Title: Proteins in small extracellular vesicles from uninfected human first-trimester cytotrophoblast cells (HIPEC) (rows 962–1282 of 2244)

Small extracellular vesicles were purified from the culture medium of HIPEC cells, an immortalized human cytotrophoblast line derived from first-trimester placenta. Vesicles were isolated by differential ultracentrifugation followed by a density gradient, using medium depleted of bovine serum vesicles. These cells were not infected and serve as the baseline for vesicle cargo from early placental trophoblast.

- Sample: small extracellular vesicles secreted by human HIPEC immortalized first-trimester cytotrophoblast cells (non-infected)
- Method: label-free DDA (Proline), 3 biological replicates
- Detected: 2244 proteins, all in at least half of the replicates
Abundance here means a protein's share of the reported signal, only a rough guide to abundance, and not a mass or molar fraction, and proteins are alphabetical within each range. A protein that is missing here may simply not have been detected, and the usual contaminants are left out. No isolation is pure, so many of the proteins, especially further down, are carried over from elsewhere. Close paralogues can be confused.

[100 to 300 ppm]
gene,accession,name,annotated in
ACAT1,P24752,"Acetyl-CoA acetyltransferase, mitochondrial",mitochondrion
ACO1,ACOC_HUMAN,Cytoplasmic aconitate hydratase,
ACOT9,Q9Y305,"Acyl-coenzyme A thioesterase 9, mitochondrial",mitochondrion
ALDH18A1,P54886,Delta-1-pyrroline-5-carboxylate synthase,mitochondrion
ANKRD50,Q9ULJ7,Ankyrin repeat domain-containing protein 50,endosome
ANP32B,Q92688,Acidic leucine-rich nuclear phosphoprotein 32 family member B,nucleus and cytoplasm
APPL1,Q9UKG1,DCC-interacting protein 13-alpha,early endosome membrane and nucleus
ASNA1,ASNA_HUMAN,,
ASNS,P08243,Asparagine synthetase [glutamine-hydrolyzing],
ATP12A,P54707,Potassium-transporting ATPase alpha chain 2,apical cell membrane
ATP1B3,P54709,Sodium/potassium-transporting ATPase subunit beta-3,apical cell membrane and basolateral cell membrane
ATP6V1B2,P21281,"V-type proton ATPase subunit B, brain isoform",apical cell membrane and melanosome
BCAP31,P51572,B-cell receptor-associated protein 31,endoplasmic reticulum
BLMH,Q13867,Bleomycin hydrolase,cytoplasm and cytoplasmic granule
CARS1,P49589,"Cysteine--tRNA ligase, cytoplasmic",cytoplasm
CASC3,O15234,Protein CASC3,cytoplasm and perinuclear region
CAVIN2,O95810,Caveolae-associated protein 2,cytoplasm and cytosol
CDC20,Q12834,Cell division cycle protein 20 homolog,cytoplasm and cytoskeleton
CNBP,P62633,CCHC-type zinc finger nucleic acid binding protein,nucleus and cytoplasm
CTTN,Q14247,Src substrate cortactin,cytoplasm and cytoskeleton
CYB5A,P00167,Cytochrome b5,endoplasmic reticulum and microsome membrane
CYSTM1,Q9H1C7,Cysteine-rich and transmembrane domain-containing protein 1,membrane
DBNL,Q9UJU6,Drebrin-like protein,cytoplasm and cytoskeleton
DCTN2,Q13561,Dynactin subunit 2,cytoplasm and cytoskeleton
DHX9,Q08211,ATP-dependent RNA helicase A,nucleus and nucleoplasm
DUT,P33316,"Deoxyuridine 5'-triphosphate nucleotidohydrolase, mitochondrial",nucleus and mitochondrion
EIF3G,O75821,Eukaryotic translation initiation factor 3 subunit G,cytoplasm and nucleus
EIF3K,Q9UBQ5,Eukaryotic translation initiation factor 3 subunit K,nucleus and cytoplasm
EIF4E,P06730,Eukaryotic translation initiation factor 4E,cytoplasm and p-body
ELOC,Q15369,Elongin-C,nucleus
EPHB2,P29323,Ephrin type-B receptor 2,cell membrane and cell projection
EPN1,Q9Y6I3,Epsin-1,cytoplasm and cell membrane
EPN2,O95208,Epsin-2,cytoplasm and cytoplasmic vesicle
ETFB,P38117,Electron transfer flavoprotein subunit beta,mitochondrion
FAU,P62861,Ubiquitin-like FUBI-ribosomal protein eS30 fusion protein,cytoplasm and nucleus
FHL2,Q14192,Four and a half LIM domains protein 2,cytoplasm and nucleus
GALK1,P51570,Galactokinase,
GIPC1,O14908,PDZ domain-containing protein GIPC1,cytoplasm and membrane
GNA11,P29992,Guanine nucleotide-binding protein subunit alpha-11,cell membrane and cytoplasm
GNAI1,P63096,Guanine nucleotide-binding protein G(i) subunit alpha-1,nucleus and cytoplasm
GSTM3,P21266,Glutathione S-transferase Mu 3,cytoplasm
GTPBP1,O00178,GTP-binding protein 1,cytoplasm
HABP2,Q14520,Factor VII-activating protease,secreted
HAS2,Q92819,Hyaluronan synthase 2,cell membrane and endoplasmic reticulum
HM13,Q8TCT9,Signal peptide peptidase,endoplasmic reticulum and membrane
HNRNPR,O43390,Heterogeneous nuclear ribonucleoprotein R,nucleus and microsome
IDE,P14735,Insulin-degrading enzyme,cytoplasm and cytosol
IFIT5,Q13325,Interferon-induced protein with tetratricopeptide repeats 5,cell projection and ruffle membrane
IFT81,Q8WYA0,Intraflagellar transport protein 81 homolog,cell projection and cilium
ITPA,Q9BY32,Inosine triphosphate pyrophosphatase,cytoplasm
KHSRP,Q92945,Far upstream element-binding protein 2,nucleus and cytoplasm
KIF14,Q15058,Kinesin-like protein KIF14,nucleus and cytoplasm
KPNA3,O00505,Importin subunit alpha-4,cytoplasm and nucleus
LIMA1,Q9UHB6,LIM domain and actin-binding protein 1,cytoplasm and cell junction
MACF1,Q9UPN3,"Microtubule-actin cross-linking factor 1, isoforms 1/2/3/4/5",cytoplasm and cytoskeleton
MAPK1,P28482,Mitogen-activated protein kinase 1,cytoplasm and cytoskeleton
MEMO1,Q9Y316,Protein MEMO1,
MTAP,Q13126,S-methyl-5'-thioadenosine phosphorylase,cytoplasm and nucleus
MTCH2,Q9Y6C9,Mitochondrial carrier homolog 2,mitochondrion
MYLK,Q15746,"Myosin light chain kinase, smooth muscle",cytoplasm and cell projection
NAA15,Q9BXJ9,"N-alpha-acetyltransferase 15, NatA auxiliary subunit",cytoplasm and nucleus
NID1,P14543,Nidogen-1,secreted and extracellular space
NOP58,Q9Y2X3,Nucleolar protein 58,nucleus and nucleolus
NRP2,O60462,Neuropilin-2,membrane and secreted
PAN2,Q504Q3,PAN2-PAN3 deadenylation complex catalytic subunit PAN2,cytoplasm and p-body
PDHB,P11177,"Pyruvate dehydrogenase E1 component subunit beta, mitochondrial",mitochondrion
PFN2,P35080,Profilin-2,cytoplasm and cytoskeleton
PLA2G4A,P47712,Cytosolic phospholipase A2,cytoplasm and Golgi
PPA2,Q9H2U2,"Inorganic pyrophosphatase 2, mitochondrial",mitochondrion
PRKAR2A,P13861,cAMP-dependent protein kinase type II-alpha regulatory subunit,cytoplasm and cell membrane
PTGIS,Q16647,Prostacyclin synthase,endoplasmic reticulum
RBM3,P98179,RNA-binding protein 3,nucleus and cytoplasm
SCAMP3,O14828,Secretory carrier-associated membrane protein 3,membrane
SDC1,P18827,Syndecan-1,membrane and secreted
SDHA,P31040,"Succinate dehydrogenase [ubiquinone] flavoprotein subunit, mitochondrial",mitochondrion
SF3B2,Q13435,Splicing factor 3B subunit 2,nucleus
SH3KBP1,Q96B97,SH3 domain-containing kinase-binding protein 1,cytoplasm and cytoskeleton
SMC1A,Q14683,Structural maintenance of chromosomes protein 1A,nucleus and chromosome
SMURF1,Q9HCE7,E3 ubiquitin-protein ligase SMURF1,cytoplasm and cell membrane
SRGAP2,O75044,SLIT-ROBO Rho GTPase-activating protein 2,cell membrane and cell projection
SUCLG1,P53597,"Succinate--CoA ligase [ADP/GDP-forming] subunit alpha, mitochondrial",mitochondrion
TBC1D10A,Q9BXI6,TBC1 domain family member 10A,cell projection and microvillus
TBCD,Q9BTW9,Tubulin-specific chaperone D,cell junction and tight junction
TMED4,Q7Z7H5,Transmembrane emp24 domain-containing protein 4,endoplasmic reticulum
TMX1,Q9H3N1,Thioredoxin-related transmembrane protein 1,endoplasmic reticulum and mitochondrion
TOM1L2,Q6ZVM7,TOM1-like protein 2,
TOMM70,O94826,Mitochondrial import receptor subunit TOM70,mitochondrion
TPM1,P09493,Tropomyosin alpha-1 chain,cytoplasm and cytoskeleton
UBA2,Q9UBT2,SUMO-activating enzyme subunit 2,cytoplasm and nucleus
UBE2V2,Q15819,Ubiquitin-conjugating enzyme E2 variant 2,
UCHL1,P09936,Ubiquitin carboxyl-terminal hydrolase isozyme L1,cytoplasm and endoplasmic reticulum
UTRN,UTRO_HUMAN,Utrophin,
VASP,P50552,Vasodilator-stimulated phosphoprotein,cytoplasm and cytoskeleton
WASL,O00401,Actin nucleation-promoting factor WASL,cytoplasm and cytoskeleton
YES1,P07947,Tyrosine-protein kinase Yes,cell membrane and cytoplasm
ZC3H10,Q96K80,Zinc finger CCCH domain-containing protein 10,nucleus

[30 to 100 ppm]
gene name,accession,protein,annotated in
ABCF2,Q9UG63,ATP-binding cassette sub-family F member 2,
ACP2,P11117,Lysosomal acid phosphatase,lysosome
ACSL3,O95573,Fatty acid CoA ligase Acsl3,mitochondrion and peroxisome
ACTBL2,Q562R1,Beta-actin-like protein 2,cytoplasm and cytoskeleton
ADH1A,P07327,Alcohol dehydrogenase 1A,cytoplasm
ADK,P55263,Adenosine kinase,nucleus and cytoplasm
ADSL,P30566,Adenylosuccinate lyase,
ADSS2,P30520,Adenylosuccinate synthetase isozyme 2,cytoplasm and mitochondrion
AGRN,O00468,Agrin,secreted and extracellular space
AIDA,Q96BJ3,"Axin interactor, dorsalization-associated protein",
AK1,P00568,Adenylate kinase isoenzyme 1,cytoplasm
AK2,P54819,"Adenylate kinase 2, mitochondrial",mitochondrion
ALDH2,P05091,"Aldehyde dehydrogenase, mitochondrial",mitochondrion
ALDH7A1,P49419,Alpha-aminoadipic semialdehyde dehydrogenase,cytoplasm and cytosol
ANKFY1,Q9P2R3,Rabankyrin-5,cytoplasm and endosome membrane
ANLN,Q9NQW6,Anillin,nucleus and cytoplasm
ANP32E,Q9BTT0,Acidic leucine-rich nuclear phosphoprotein 32 family member E,cytoplasm and nucleus
ANPEP,P15144,Aminopeptidase N,cell membrane
AP1G1,O43747,AP-1 complex subunit gamma-1,Golgi and cytoplasmic vesicle
APEX1,P27695,DNA repair nuclease/redox regulator APEX1,nucleus and nucleolus
ARF5,P84085,ADP-ribosylation factor 5,Golgi and cytoplasm
ARL2,P36404,ADP-ribosylation factor-like protein 2,mitochondrion and cytoplasm
ATP2B3,Q16720,Plasma membrane calcium-transporting ATPase 3,cell membrane and presynaptic cell membrane
ATP2B4,P23634,Plasma membrane calcium-transporting ATPase 4,cell membrane and cell projection
BAG5,Q9UL15,BAG family molecular chaperone regulator 5,
BASP1,P80723,Brain acid soluble protein 1,cell membrane and cell projection
BDH1,Q02338,"D-beta-hydroxybutyrate dehydrogenase, mitochondrial",mitochondrion
BLVRB,P30043,Flavin reductase (NADPH),cytoplasm
BTF3,P20290,Transcription factor BTF3,cytoplasm and nucleus
C1QTNF3,Q9BXJ4,Complement C1q tumor necrosis factor-related protein 3,secreted
CAB39L,Q9H9S4,Calcium-binding protein 39-like,
CACYBP,Q9HB71,Calcyclin-binding protein,nucleus and cytoplasm
CCDC50,Q8IVM0,Coiled-coil domain-containing protein 50,cytoplasm
CD109,Q6YHK3,CD109 antigen,cell membrane
CDC42BPB,Q9Y5S2,Serine/threonine-protein kinase MRCK beta,cytoplasm and cell membrane
CDH11,P55287,Cadherin-11,cell membrane
CELF2,O95319,CUGBP Elav-like family member 2,nucleus and cytoplasm
CLUH,O75153,Clustered mitochondria protein homolog,cytoplasm and cytoplasmic granule
CNN1,P51911,Calponin-1,
COPS2,P61201,COP9 signalosome complex subunit 2,cytoplasm and nucleus
COPS3,Q9UNS2,COP9 signalosome complex subunit 3,cytoplasm and nucleus
COPS5,Q92905,COP9 signalosome complex subunit 5,cytoplasm and cytosol
COPS6,Q7L5N1,COP9 signalosome complex subunit 6,nucleus and cytoplasm
CPSF7,Q8N684,Cleavage and polyadenylation specificity factor subunit 7,nucleus and cytoplasm
CRB2,Q5IJ48,Protein crumbs homolog 2,apical cell membrane and cytoplasm
CRK,P46108,Adapter molecule crk,cytoplasm and cell membrane
CRKL,P46109,Crk-like protein,
CSNK2A2,P19784,Casein kinase II subunit alpha',nucleus and cytoplasm
CSRP2,Q16527,Cysteine and glycine-rich protein 2,nucleus
CUL1,Q13616,Cullin-1,
CUL3,Q13618,Cullin-3,nucleus and Golgi
CYP20A1,Q6UW02,Cytochrome P450 20A1,membrane
DAZAP1,Q96EP5,DAZ-associated protein 1,cytoplasm and nucleus
DCTN1,Q14203,Dynactin subunit 1,cytoplasm and cytoskeleton
DDR2,Q16832,Discoidin domain-containing receptor 2,cell membrane
DDX21,Q9NR30,Nucleolar RNA helicase 2,nucleus and nucleolus
DDX46,Q7L014,Probable ATP-dependent RNA helicase DDX46,nucleus and cajal body
DEK,P35659,Protein DEK,nucleus
DHX29,Q7Z478,ATP-dependent RNA helicase DHX29,cytoplasm
DNAJC13,O75165,DnaJ homolog subfamily C member 13,early endosome and early endosome membrane
DPM1,O60762,Dolichol-phosphate mannosyltransferase subunit 1,endoplasmic reticulum
DSP,P15924,Desmoplakin,cell junction and desmosome
DYNC1LI2,O43237,Cytoplasmic dynein 1 light intermediate chain 2,cytoplasm and cytoskeleton
ECPAS,Q5VYK3,Proteasome adapter and scaffold protein ECM29,endoplasmic reticulum and endosome
EDF1,O60869,Endothelial differentiation-related factor 1,cytoplasm and nucleus
EFHD2,Q96C19,EF-hand domain-containing protein D2,membrane raft
EIF1,P41567,Eukaryotic translation initiation factor 1,cytoplasm
ELOB,Q15370,Elongin-B,nucleus
EPB41,41_HUMAN,Protein 4.1,
EPDR1,Q9UM22,Mammalian ependymin-related protein 1,lysosome and secreted
EPHB3,P54753,Ephrin type-B receptor 3,cell membrane and cell projection
EPS15,P42566,Epidermal growth factor receptor substrate 15,cytoplasm and cell membrane
ERH,P84090,Enhancer of rudimentary homolog,nucleus
ESD,P10768,S-formylglutathione hydrolase,cytoplasm and cytoplasmic vesicle
ESYT2,A0FGR8,Extended synaptotagmin-2,cell membrane and endoplasmic reticulum
FERMT3,Q86UX7,Fermitin family homolog 3,cell projection and podosome
FLRT2,O43155,Leucine-rich repeat transmembrane protein FLRT2,cell membrane and endoplasmic reticulum
FMNL3,Q8IVF7,Formin-like protein 3,cytoplasm and cell membrane
FNBP1L,Q5T0N5,Formin-binding protein 1-like,cytoplasm and cytoskeleton
FTH1,P02794,Ferritin heavy chain,cytoplasm and lysosome
FUBP1,Q96AE4,Far upstream element-binding protein 1,nucleus
FXR1,P51114,RNA-binding protein FXR1,cytoplasm and cytoplasmic ribonucleoprotein granule
FXR2,P51116,RNA-binding protein FXR2,cytoplasm and cytoplasmic ribonucleoprotein granule
FZD2,Q14332,Frizzled-2,membrane and cell membrane
GLS,O94925,"Glutaminase kidney isoform, mitochondrial",mitochondrion and cytoplasm
GNE,Q9Y223,Bifunctional UDP-N-acetylglucosamine 2-epimerase/N-acetylmannosamine kinase,cytoplasm and cytosol
GNPDA2,Q8TDQ7,Glucosamine-6-phosphate deaminase 2,cytoplasm
GPS1,Q13098,COP9 signalosome complex subunit 1,cytoplasm and nucleus
GSPT1,P15170,Eukaryotic peptide chain release factor GTP-binding subunit ERF3A,
GSR,P00390,"Glutathione reductase, mitochondrial",mitochondrion and cytoplasm
GSTM5,P46439,Glutathione S-transferase Mu 5,cytoplasm
H2AZ2,Q71UI9,Histone H2A.V,nucleus and chromosome
H2BC3,P33778,Histone H2B type 1-B,nucleus and chromosome
HDGF,P51858,Hepatoma-derived growth factor,nucleus and cytoplasm
HECTD1,Q9ULT8,E3 ubiquitin-protein ligase HECTD1,
HERC4,Q5GLZ8,Probable E3 ubiquitin-protein ligase HERC4,cytoplasm and cytosol
HNRNPDL,O14979,Heterogeneous nuclear ribonucleoprotein D-like,nucleus and cytoplasm
HRAS,P01112,GTPase HRas,cell membrane and Golgi
HSP90AB2P,Q58FF8,Putative heat shock protein HSP 90-beta 2,cytoplasm
HYCC1,Q9BYI3,Hyccin,cytoplasm and cytosol
IDH3A,P50213,"Isocitrate dehydrogenase [NAD] subunit alpha, mitochondrial",mitochondrion
IFT46,Q9NQC8,Intraflagellar transport protein 46 homolog,cytoplasm and cytoskeleton
IFT56,A0AVF1,Intraflagellar transport protein 56,cell projection and cilium
IFT80,Q9P2H3,Intraflagellar transport protein 80 homolog,cytoplasm and cytoskeleton
IGSF3,O75054,Immunoglobulin superfamily member 3,membrane
INSR,P06213,Insulin receptor,cell membrane and late endosome
IPO9,Q96P70,Importin-9,cytoplasm and nucleus
IQGAP2,Q13576,Ras GTPase-activating-like protein IQGAP2,
ISYNA1,Q9NPH2,Inositol-3-phosphate synthase 1,cytoplasm
JAK1,P23458,Tyrosine-protein kinase JAK1,endomembrane system
KHDRBS1,Q07666,"KH domain-containing, RNA-binding, signal transduction-associated protein 1",nucleus and cytoplasm
KIF3B,O15066,Kinesin-like protein KIF3B,cytoplasm and cytoskeleton
LAMB1,P07942,Laminin subunit beta-1,secreted and extracellular space
LARP1,Q6PKG0,La-related protein 1,cytoplasm and cytoplasmic granule
LONP1,P36776,"Lon protease homolog, mitochondrial",mitochondrion
MAP1LC3B,Q9GZQ8,Microtubule-associated protein 1 light chain 3 beta,cytoplasmic vesicle and autophagosome membrane
MAP4K4,O95819,Mitogen-activated protein kinase kinase kinase kinase 4,cytoplasm
MARK2,Q7KZI7,Serine/threonine-protein kinase MARK2,cell membrane and cytoplasm
MARS1,P56192,"Methionine--tRNA ligase, cytoplasmic",cytoplasm and cytosol
MBNL1,Q9NR56,Muscleblind-like protein 1,nucleus and cytoplasm
MINDY3,Q9H8M7,Ubiquitin carboxyl-terminal hydrolase MINDY-3,nucleus
MLEC,Q14165,Malectin,endoplasmic reticulum
MPDZ,O75970,Multiple PDZ domain protein,cell membrane and apical cell membrane
MPP5,MPP5_HUMAN,MAGUK p55 subfamily member 5,
MTA2,O94776,Metastasis-associated protein MTA2,nucleus
MYG1,Q9HB07,MYG1 exonuclease,nucleus and nucleoplasm
MYH11,P35749,Myosin-11,melanosome
MYO10,Q9HD67,Unconventional myosin-X,cytoplasm and cytosol
NANS,Q9NR45,N-acetylneuraminate-9-phosphate synthase,
NCBP1,Q09161,Nuclear cap-binding protein subunit 1,nucleus and cytoplasm
NECTIN2,Q92692,Nectin-2,cell membrane
NEDD8,Q15843,Ubiquitin-like protein NEDD8,nucleus
NRAS,P01111,GTPase NRas,cell membrane and Golgi
OSTF1,Q92882,Osteoclast-stimulating factor 1,cytoplasm
PAK2,Q13177,Serine/threonine-protein kinase PAK 2,cytoplasm and nucleus
PAK6,Q9NQU5,Serine/threonine-protein kinase PAK 6,cytoplasm and nucleus
PARVA,Q9NVD7,Alpha-parvin,cell junction and focal adhesion
PDCD10,Q9BUL8,Programmed cell death protein 10,cytoplasm and Golgi
PDHA1,P08559,"Pyruvate dehydrogenase E1 component subunit alpha, somatic form, mitochondrial",mitochondrion
PDLIM1,O00151,PDZ and LIM domain protein 1,cytoplasm and cytoskeleton
PGM1,P36871,Phosphoglucomutase-1,cytoplasm
PGM2,Q96G03,Phosphopentomutase,cytoplasm and cytosol
PLPP1,O14494,Phospholipid phosphatase 1,cell membrane and apical cell membrane
PPM1A,P35813,Protein phosphatase 1A,nucleus and cytoplasm
PPP1CC,P36873,Serine/threonine-protein phosphatase PP1-gamma catalytic subunit,cytoplasm and nucleus
PPP2R1B,P30154,Serine/threonine-protein phosphatase 2A 65 kDa regulatory subunit A beta isoform,
PRDX2,P32119,Peroxiredoxin-2,cytoplasm
PREP,P48147,Prolyl endopeptidase,cytoplasm
PRRC1,Q96M27,Protein PRRC1,Golgi and cytoplasm
PSPC1,Q8WXF1,Paraspeckle component 1,nucleus and nucleolus
PTGFRN,Q9P2B2,Prostaglandin F2 receptor negative regulator,endoplasmic reticulum and Golgi
PTP4A1,Q93096,Protein tyrosine phosphatase type IVA 1,cell membrane and early endosome
PURB,Q96QR8,Transcriptional regulator protein Pur-beta,nucleus
PYCR3,Q53H96,Pyrroline-5-carboxylate reductase 3,cytoplasm
PYGB,P11216,"Glycogen phosphorylase, brain form",
RAB11B,Q15907,Ras-related protein Rab-11B,recycling endosome membrane and cytoplasmic vesicle
RAB27B,O00194,Ras-related protein Rab-27B,membrane and late endosome
RAB3A,P20336,Ras-related protein Rab-3A,cytoplasm and cytosol
RAB6B,Q9NRW1,Ras-related protein Rab-6B,Golgi and endoplasmic reticulum
RAC3,P60763,Ras-related C3 botulinum toxin substrate 3,cytoplasm and endomembrane system
RALA,P11233,Ras-related protein Ral-A,cell membrane and cleavage furrow
RANGAP1,P46060,Ran GTPase-activating protein 1,cytoplasm and nucleus
RDH11,Q8TC12,Retinol dehydrogenase 11,endoplasmic reticulum
RHOB,P62745,Rho-related GTP-binding protein RhoB,late endosome membrane and cell membrane
RPL37A,P61513,Large ribosomal subunit protein eL43,cytoplasm
RPL38,P63173,Large ribosomal subunit protein eL38,cytoplasm
RPS27,P42677,Small ribosomal subunit protein eS27,cytoplasm and nucleus
RPS27A,P62979,Ubiquitin-ribosomal protein eS31 fusion protein,cytoplasm and nucleus
RSPRY1,Q96DX4,RING finger and SPRY domain-containing protein 1,secreted
RTRAF,Q9Y224,"RNA transcription, translation and transport factor protein",nucleus and cytoplasm
S100A4,P26447,Protein S100-A4,secreted and nucleus
SAMM50,Q9Y512,Sorting and assembly machinery component 50 homolog,mitochondrion and cytoplasm
SAR1B,Q9Y6B6,Small COPII coat GTPase SAR1B,endoplasmic reticulum and Golgi
SBDS,Q9Y3A5,Ribosome maturation protein SBDS,cytoplasm and nucleus
SDC2,P34741,Syndecan-2,membrane
SEC22B,O75396,Vesicle-trafficking protein SEC22b,endoplasmic reticulum and Golgi
SEC23B,Q15437,Protein transport protein Sec23B,cytoplasmic vesicle and copii-coated vesicle membrane
SEC31A,O94979,Protein transport protein Sec31A,cytoplasm and cytoplasmic vesicle
SEC61B,P60468,Protein transport protein Sec61 subunit beta,endoplasmic reticulum
SERBP1,PAIRB_HUMAN,Plasminogen activator inhibitor 1 RNA-binding protein,
SFXN3,Q9BWM7,Sideroflexin-3,mitochondrion
SGTA,O43765,Small glutamine-rich tetratricopeptide repeat-containing protein alpha,cytoplasm and nucleus
SKP1,P63208,S-phase kinase-associated protein 1,
SLC16A1,P53985,Monocarboxylate transporter 1,cell membrane and basolateral cell membrane
SLC31A1,O15431,High affinity copper uptake protein 1,cell membrane and early endosome membrane
SLC38A2,Q96QD8,Sodium-coupled neutral amino acid symporter 2,cell membrane
SLC44A2,Q8IWA5,Choline transporter-like protein 2,cell membrane and mitochondrion
SLC5A3,P53794,Sodium/myo-inositol cotransporter,apical cell membrane and basolateral cell membrane
SLC6A9,P48067,Sodium- and chloride-dependent glycine transporter 1,cell membrane
SMC4,Q9NTJ3,Structural maintenance of chromosomes protein 4,nucleus and cytoplasm
SNF8,Q96H20,Vacuolar-sorting protein SNF8,cytoplasm and endosome membrane
SNRPA,P09012,U1 small nuclear ribonucleoprotein A,nucleus
SNRPB2,P08579,U2 small nuclear ribonucleoprotein B'',nucleus
SNRPE,P62304,Small nuclear ribonucleoprotein E,cytoplasm and cytosol
SNX3,O60493,Sorting nexin-3,early endosome and cytoplasmic vesicle
SPCS2,Q15005,Signal peptidase complex subunit 2,endoplasmic reticulum
SPCS3,P61009,Signal peptidase complex subunit 3,endoplasmic reticulum
SQSTM1,Q13501,Sequestosome-1,cytoplasmic vesicle and autophagosome
SRRT,Q9BXP5,Serrate RNA effector molecule homolog,nucleus and nucleoplasm
STAT3,P40763,Signal transducer and activator of transcription 3,cytoplasm and nucleus
STEAP1,Q9UHE8,STEAP1 protein,endosome membrane and cell membrane
STOML2,Q9UJZ1,"Stomatin-like protein 2, mitochondrial",cell membrane and mitochondrion
STX12,Q86Y82,Syntaxin-12,endosome membrane and Golgi
SUCLG2,Q96I99,"Succinate--CoA ligase [GDP-forming] subunit beta, mitochondrial",mitochondrion
TAX1BP3,O14907,Tax1-binding protein 3,cytoplasm and nucleus
TCEA1,P23193,Transcription elongation factor A protein 1,nucleus
TMEM30A,Q9NV96,Cell cycle control protein 50A,membrane and cell membrane
TOM1,O60784,Target of Myb1 membrane trafficking protein,cytoplasm and endosome membrane
TPP2,P29144,Tripeptidyl-peptidase 2,cytoplasm and nucleus
TRIP13,Q15645,Pachytene checkpoint protein 2 homolog,
TTLL12,Q14166,Tubulin--tyrosine ligase-like protein 12,cytoplasm and midbody
TUBB2A,Q13885,Tubulin beta-2A chain,cytoplasm and cytoskeleton
TXNDC5,Q8NBS9,Thioredoxin domain-containing protein 5,endoplasmic reticulum
TXNRD1,Q16881,"Thioredoxin reductase 1, cytoplasmic",cytoplasm and nucleus
UAP1,Q16222,UDP-N-acetylhexosamine pyrophosphorylase,cytoplasm and cytosol
UBE2I,P63279,SUMO-conjugating enzyme UBC9,nucleus and cytoplasm
UBE2V1,Q13404,Ubiquitin-conjugating enzyme E2 variant 1,nucleus
UBE2Z,Q9H832,Ubiquitin-conjugating enzyme E2 Z,cytoplasm and nucleus
UBR4,Q5T4S7,E3 ubiquitin-protein ligase UBR4,cytoplasm and cytoskeleton
UCHL5,Q9Y5K5,Ubiquitin carboxyl-terminal hydrolase isozyme L5,cytoplasm and nucleus
UFD1,Q92890,Ubiquitin recognition factor in ER-associated degradation protein 1,nucleus and cytoplasm
UGP2,Q16851,UTP--glucose-1-phosphate uridylyltransferase,cytoplasm
UNC45A,Q9H3U1,Protein unc-45 homolog A,cytoplasm and perinuclear region
USP7,Q93009,Ubiquitin carboxyl-terminal hydrolase 7,nucleus and cytoplasm
XPNPEP1,Q9NQW7,Xaa-Pro aminopeptidase 1,cytoplasm and cytosol